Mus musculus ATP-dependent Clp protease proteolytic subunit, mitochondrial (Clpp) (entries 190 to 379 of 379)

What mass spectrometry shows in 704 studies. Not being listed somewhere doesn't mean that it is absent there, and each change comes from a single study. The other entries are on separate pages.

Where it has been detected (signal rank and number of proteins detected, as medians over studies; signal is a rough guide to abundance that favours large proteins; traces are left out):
• tibialis anterior muscle: #1300 of 2500 (2 studies, 930 to 1700)
• nucleus accumbens: #1100 of 1600 (3 studies, 980 to 1300)
• bEnd.3 cells: #2000 of 5300 (2 studies, 1900 to 2000)
• colon crypt stem cells: #1100 of 1600 (1 study)
• forebrain: #2400 of 7600 (1 study)
• back skin: #1600 of 3600 (1 study)
• B16 cells: #2000 of 5600 (1 study)
• Hoxb8-derived neutrophils: #1700 of 3900 (1 study)
• aorta: #1700 of 4000 (4 studies, 1200 to 2200)
• posterior presomitic mesoderm: #2300 of 7400 (1 study)
• 8-cell embryo: #1700 of 3900 (2 studies, 1600 to 1800)
• CLU177 cells: #1800 of 4100 (1 study)
• testis: #2400 of 7200 (5 studies, 2200 to 2700)
• thalamus: #2600 of 8800 (1 study)
• retina: #2100 of 5400 (6 studies, 1500 to 4400)
• cortex: #1800 of 4200 (3 studies, 1400 to 2100)
• 2-cell embryo: #1300 of 2200 (1 study)
• bone marrow: #2400 of 7600 (2 studies, 2300 to 2600)
• muscle satellite cells: #1500 of 2700 (1 study)
• 1-cell embryo: #1400 of 2500 (1 study)
• paw skin: #2400 of 6900 (2 studies, 2300 to 2500)
• bone marrow-derived macrophages (Mus musculus with Mycobacterium avium): #1300 of 2100 (1 study)
• skin fibroblasts: #2100 of 5400 (1 study)
• Hoxb8-FL cells: #1500 of 2600 (1 study)
• frontal cortex: #2100 of 5400 (2 studies, 570 to 3700)
• T cells: #2300 of 6100 (3 studies, 1900 to 2400)
• gastrocnemius muscle: #1800 of 3800 (4 studies, 1200 to 2300)
• NSC-34 cells: #2300 of 6300 (1 study)
• spleen T cells: #1700 of 3300 (1 study)
• lens: #1600 of 3100 (2 studies, 1500 to 1700)
• bone marrow-derived macrophages: #2100 of 5100 (11 studies, middle half 1500 to 3100)
• immortalized bone marrow-derived macrophages: #2100 of 5100 (3 studies, 990 to 2400)
• dorsal root ganglion: #2600 of 7900 (3 studies, 2100 to 3100)
• granulosa cells: #1700 of 3200 (1 study)
• spinal cord: #1800 of 3500 (3 studies, 1400 to 1900)
• muscle-tendon junction: #1800 of 3400 (1 study)
• glomeruli: #3000 of 9700 (1 study)
• embryo head: #2600 of 7400 (1 study)
• embryo: #2300 of 5400 (2 studies, 1900 to 2600)
• cultured hippocampal neurons: #2000 of 4400 (1 study)
• reticulocytes: #1500 of 2500 (1 study)
• spleen B cells: #2400 of 5900 (2 studies, 2000 to 2700)
• preosteoclasts: #2300 of 5600 (1 study)
• kidney glomerulus: #2900 of 8800 (1 study)
• Th2 cells: #2700 of 7200 (1 study)
• muscle stem cells: #2400 of 5900 (2 studies, 1800 to 3100)
• dentate gyrus: #2000 of 3800 (2 studies, 1300 to 2600)
• γδT17 cells: #2500 of 6100 (1 study)
• lung tumor: #2300 of 5000 (2 studies, 1800 to 2700)
• naive CD8+ T cells: #2200 of 4700 (2 studies, 2000 to 2400)
• full-grown oocytes: #1900 of 3400 (1 study)
• bone marrow inflammatory monocytes: #2700 of 6700 (1 study)
• thymus: #2900 of 7800 (3 studies, 1900 to 3200)
• lens fiber cells: #1600 of 2300 (1 study)
• cytotoxic T cells: #2700 of 6600 (5 studies, 2200 to 3700)
• MutuDC cells: #2700 of 6400 (1 study)
• corpus callosum: #2400 of 5100 (2 studies, 2000 to 2800)
• cecum: #2200 of 4200 (1 study)
• glomerulus: #2200 of 4200 (5 studies, 1100 to 2700)
• striatum: #2600 of 5700 (7 studies, 1200 to 3300)
• cortico-hippocampal neurons: #2100 of 3800 (1 study)
• spinal cord macrophages: #3100 of 8400 (1 study)
• forepaw: #2000 of 3500 (1 study)
• cancer-associated fibroblasts: #2600 of 5500 (1 study)
• lymph node T cells: #2900 of 7000 (1 study)
• osteoclasts: #2000 of 3400 (1 study)
• preMegE bone marrow progenitors: #2300 of 4200 (1 study)
• dentate gyrus granule cell layer: #2200 of 3700 (1 study)
• forearm bone: #2900 of 6400 (1 study)
• hippocampal CA pyramidal cell layer: #2200 of 3800 (1 study)
• MEF cells: #2600 of 5100 (1 study)
• femur: #2900 of 6200 (1 study)
• pelvis: #2900 of 6100 (1 study)
• preCFU-E bone marrow progenitors: #2500 of 4400 (1 study)
• bone marrow pro/pre-B cells: #2500 of 4200 (1 study)
• liver sinusoidal endothelial cells: #3100 of 6500 (1 study)
• neocortex: #2800 of 5100 (1 study)
• AML cells: #2900 of 5600 (1 study)
• cortical GFP-negative cells: #2500 of 3900 (2 studies, 1700 to 3200)
• macrophages: #2900 of 5500 (2 studies, 2400 to 3400)
• podocytes: #3500 of 7400 (1 study)
• cultured microglia: #3500 of 7000 (1 study)
• pericytes: #3000 of 5000 (1 study)
• calvaria: #2900 of 4600 (1 study)
• bone marrow monocytes: #2700 of 4100 (1 study)
• activated CD4+ T cells: #2900 of 4600 (2 studies, 2500 to 3400)
• N9 microglia: #3500 of 6300 (1 study)
• lung neutrophils: #2900 of 4200 (1 study)
• spinal cord stem cell cultures: #3400 of 4900 (1 study)
• cortical astrocytes: #4300 of 6500 (1 study)

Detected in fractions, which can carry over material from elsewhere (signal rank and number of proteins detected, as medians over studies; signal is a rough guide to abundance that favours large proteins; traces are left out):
• mesothelial cells, membranes: #310 of 6000 (1 study)
• bone marrow, membranes: #630 of 8500 (1 study)
• small intestinal epithelial cells, membranes: #560 of 6400 (1 study)
• kidney, mitochondria: #300 of 1600 (1 study)
• heart, mitochondria: #320 of 1500 (4 studies, 180 to 480)
• hepatic stellate cells, membranes: #520 of 3900 (1 study)
• cerebral cortex, synaptosomes: #770 of 8100 (1 study)
• brown adipose tissue, mitochondria: #310 of 1300 (4 studies, 240 to 540)
• GT1-7 cells, mitochondria: #520 of 3400 (1 study)
• liver, mitochondria: #410 of 1900 (4 studies, 360 to 550)
• kidney, nuclear extract: #860 of 7200 (1 study)
• hippocampus, synaptosomes: #570 of 3000 (3 studies, 460 to 630)
• kidney tubular epithelial cells, mitochondria: #390 of 1400 (1 study)
• brain, mitochondria: #600 of 2700 (2 studies, 580 to 620)
• stem cells, chromatin: #790 of 4300 (1 study)
• brain microvessels, microvascular fragments: #1200 of 9100 (1 study)
• liver, cytoplasm: #1100 of 6600 (1 study)
• striatum, synaptic membranes: #780 of 3000 (1 study)
• embryonic fibroblasts, membranes: #900 of 3700 (1 study)
• heart, decellularized extracellular matrix: #760 of 2600 (1 study)
• brown adipocytes, mitochondria: #860 of 3200 (1 study)
• prefrontal cortex, synaptic membranes: #840 of 3100 (1 study)
• pancreas, soluble fraction: #970 of 4000 (1 study)
• liver, nuclear extract: #1300 of 6500 (1 study)
• cerebellum, synaptic membranes: #860 of 3000 (1 study)
• liver, membranes: #930 of 3500 (1 study)
• cortical neuron soma, soma: #1200 of 5800 (1 study)
• GT1-7 cells, light organelle pellet: #1100 of 3500 (1 study)
• hippocampus, cytosol: #1600 of 7800 (1 study)
• embryonic stem cells, nucleus: #1700 of 6700 (1 study)
• cerebral cortex, synaptoneurosomes: #1900 of 8600 (1 study)
• lung, nuclear extract: #1800 of 7400 (1 study)
• C2C12 cells, cytoplasm: #2000 of 6900 (1 study)
• cerebral cortex, cytosol: #2400 of 8200 (1 study)

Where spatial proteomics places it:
• mitochondrion: cortical neurons, primary neurons, kidney, liver, E14TG2a cells, RAW264.7 cells

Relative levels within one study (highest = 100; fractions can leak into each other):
• left ventricle 100, right ventricle 83, right atrium 33, left atrium 30
• kidney 100, lung 32, spleen 16, thymus 7
• BV-2 cells 100, microglia 19, cultured microglia 14
• kidney 100, liver 83, gonadal adipose tissue 76, heart 71, down to spleen 23
• dorsal spinal cord 100, sciatic nerve 64, paw skin 47, dorsal root ganglion 40
• fractions of 4T1 cells: blebbisomes 100, 2800 g pellet 52, motile vesicles 16, large extracellular vesicles 10, down to small extracellular vesicles 1

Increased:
• blastocysts from C57BL/6J female x PWK/PhJ male mice, cultured in vitro from 8-cell embryos vs full-grown oocytes of C57BL/6J female mice; blastocyst vs full-grown oocyte: 2.8-fold (n=2)
• primary CD4+ T cells from mice transduced with an empty vector; CD3/CD28 activation for 24 h vs non-stimulated, empty vector: 1.5-fold (n=4)
• primary CD4+ T cells from mice transduced with an empty vector; CD3/CD28 activation for 48 h vs non-stimulated, empty vector: 1.6-fold (n=4)
• mouse embryonic fibroblasts and early iPSC colonies during reprogramming with Yamanaka factors; CYLD-deficient vs wild-type, day 3 of reprogramming: 1.6-fold (n=3)
• mouse embryonic fibroblasts and early iPSC colonies during reprogramming with Yamanaka factors; CYLD-deficient vs wild-type, day 4 of reprogramming: 1.7-fold (n=3)
• mouse embryonic fibroblasts and early iPSC colonies during reprogramming with Yamanaka factors; day 3 vs day 0 of reprogramming, wild-type: 1.7-fold (n=3)
• mouse embryonic fibroblasts and early iPSC colonies during reprogramming with Yamanaka factors; day 3 vs day 0 of reprogramming, CYLD-deficient: 1.8-fold (n=3)
• gastrocnemius muscle of adult male mice; COX10 knockout vs wild type: 1.5-fold (n=3)
• mouse HL-1 cardiomyocyte cells; hypoxia (10% O2) 48 h vs normoxia: 3.2-fold (n=3)
• kidney of C57BL/6J mice; 4 weeks vs 1 week of age: 2-fold (n=10)
• whole lenses of postnatal day 30 C57BL/6J mice vs whole lenses of postnatal day 1 C57BL/6J mice; postnatal day 30 vs postnatal day 1, wild type: 1.8-fold (n=3)
• liver of C57BL/6J mice; 4 weeks vs 1 week of age: 1.8-fold (n=10)
• liver of mice; liver-specific Lonp1 knockout vs wild type: 1.8-fold (n=3)
• lung of adult male C57BL/6 mice; LPS plus insulin vs saline control: quantified only in LPS + insulin (n=3)
• neural stem cells differentiated in culture from mouse E14 embryonic stem cells; Mettl9 knockout vs wild type: 1.6-fold (n=3)
• cultured NG2-positive pericytes from mouse skin; siRNA knockdown vs negative control siRNA: 1.7-fold (n=3)
• primary hepatocytes isolated from liver of adult male C57BL/6NTac mice and 2D-cultured vs liver of adult male C57BL/6NTac mice; 24 h 2D culture of primary hepatocytes vs whole liver: 3.7-fold (n=8)
• YFP-high sorted Purkinje neurons of mice; Mfn2 knockout vs control, at 8 weeks: 1.5-fold (n=3)
• subcutaneous white adipose tissue of male C57BL/6J mice; cold (5 °C) vs thermoneutral (30 °C), 3 weeks: 2.2-fold (n=5)

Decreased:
• cytoplasmic fraction of bone marrow cells from INR leukemic mice co-cultured with bone marrow endothelial cells; Compound 27 Elovl1 inhibitor (5 days) vs vehicle: 1.7-fold (n=3)
• membrane fraction of bone marrow cells from INR leukemic mice co-cultured with bone marrow endothelial cells; Compound 27 Elovl1 inhibitor (7 days) vs vehicle: 2.4-fold (n=3)
• CD8 T cells from spleen of mice; Ant2 knockout vs wild type: quantified only in Wild type (n=5)
• in vitro activated cytotoxic T lymphocytes from mouse, maintained in IL-2; Usp30 knockout vs wild type, IL-2 maintained: 3-fold (n=4)
• in vitro activated cytotoxic T lymphocytes from mouse, maintained in IL-2; Usp30 knockout vs wild type, both restimulated with anti-CD3 for 4.5 h: 2.7-fold (n=4)
• in vitro activated cytotoxic T lymphocytes from mouse, maintained in IL-2; Usp30 knockout vs wild type, both restimulated with anti-CD3 for 4.5 h plus cycloheximide: 3.2-fold (n=4)
• immortalized mouse embryonic fibroblasts; Clpp knockout vs control, both with non-targeting siRNA: quantified only in control (n=3)
• immortalized mouse embryonic fibroblasts; Clpp knockout plus Lonp1 knockdown vs control: quantified only in control (n=3)
• mouse embryonic fibroblasts; CLPP siRNA vs non-targeting control siRNA: quantified only in control siRNA (n=4)
• mouse embryonic fibroblasts; CLPP siRNA vs control, both treated with 1.5 mM IMT for 48 h: quantified only in IMT (n=4)
• epididymal visceral white adipose tissue of mice; 4 weeks high-fat diet then 4 weeks chow vs 8 weeks regular chow: 2.4-fold (n=5)
• immortalized bone-marrow-derived macrophages from mice; Pam3CSK4 (100 ng/mL, 6 h) vs untreated: 2-fold (n=3)
• kidney of adult mice; unilateral ureteral obstruction vs sham operation: 5.5-fold (n=5)
• liver of male C57BL/6 mice; CCl4 vs olive oil control: 1.4-fold (n=3)
• liver of Ldlr-deficient mice; high-fat diet vs regular chow diet, 6 months: 1.6-fold (n=6)
• mouse macrophages in culture; Neisseria OMVs (50 µg/mL, 24 h) vs PBS: 1.7-fold (n=3)
• cultured primary mouse mast cells; IL-4 and IL-33 vs untreated: 1.6-fold (n=4)
• mouse NIH-3T3 fibroblasts; valinomycin vs vehicle: 1.6-fold (n=3)
• mouse NIH-3T3 fibroblasts; valinomycin with oleic acid vs valinomycin alone: 1.6-fold (n=3)
• oocytes isolated from mouse ovaries; postnatal day 5 vs day 2: 1.7-fold (n=6)
• right ventricle of mice; Pkp2 conditional knockout vs control: 1.5-fold (n=5)
• subcutaneous white adipose tissue of adult male C57BL/6 mice; high-fat diet vs control diet: 2-fold (n=6)

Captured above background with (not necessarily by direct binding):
• anti-FLAG pull-downs from Clpp-knockout mouse embryonic fibroblasts transfected with FLAG-tagged CLPP constructs or empty vector; CLPP-WT-FLAG pull-down vs empty vector pull-down: quantified only in CLPP wild-type (n=3)
• streptavidin pull-downs from biotin-labelled mouse IMCD3 cells; cilia-targeted BioID2 vs BioID2 alone, both wild type: 2.1-fold (n=6, technical repeats)
• streptavidin pull-downs of mitochondrial proximity-labeled proteins from dissociated kidney cells of healthy C57BL/6 mice; photocatalyst CAT-S labeling vs no-catalyst control: 2.2-fold (n=3)
• antibody-guided proximity-labeling pull-downs from mouse RAW264.7 macrophage cells; SSBP1 antibody vs PABPC1 antibody: 3.1-fold (n=3)

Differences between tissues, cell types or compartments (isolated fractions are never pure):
• extracellular vesicles from mouse 4T1 breast cancer cells; MoVes vs small EVs: 29-fold higher (n=3)
• Mus musculus; isolated brain endothelial cells vs full brain tissue: 1.5-fold higher (n=4)
• Mus musculus; dorsal spinal cord vs dorsal root ganglia: 2.5-fold higher (n=6)
• Mus musculus mitochondria; heart vs skeletal muscle mitochondria, fed: 2.2-fold lower (n=5)
• Mus musculus; kidney vs brain: 1.6-fold higher (n=2)
• Mus musculus nuclear extract; kidney vs liver, ZT4: 1.7-fold higher (n=3)
• Mus musculus nuclear extract; kidney vs liver, ZT7: 1.9-fold higher (n=3)
• heart tissue of mice; left atrium vs left ventricle: 2.8-fold lower (n=3)
• Mus musculus; liver vs brain: 1.7-fold higher (n=2)
• Mus musculus; lung vs kidney: 3.6-fold lower (n=3)
• Mus musculus nuclear extract; lung vs liver, ZT10: 2.8-fold lower (n=3)
• Mus musculus; pDC vs cDC2: 3.7-fold higher (n=4)
• heart tissue of mice; right atrium vs right ventricle: 2.3-fold lower (n=3)
• Mus musculus; thymus vs spleen: 2.7-fold lower (n=3)